**Chlorocebus sabaeus HIF1AN – Hypoxia inducible factor 1 subunit alpha inhibitor**

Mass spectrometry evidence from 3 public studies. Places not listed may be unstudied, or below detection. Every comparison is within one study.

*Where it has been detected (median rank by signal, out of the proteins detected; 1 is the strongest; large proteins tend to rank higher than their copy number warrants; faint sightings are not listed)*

- Vero E6 cells — #2500 of 6100 (1 study)
- Vero E6 cells (Chlorocebus sabaeus with Severe acute respiratory syndrome coronavirus 2) — #2300 of 5300 (2 studies, 2200 to 2500)
- COS-7 cells — #4100 of 7900 (1 study)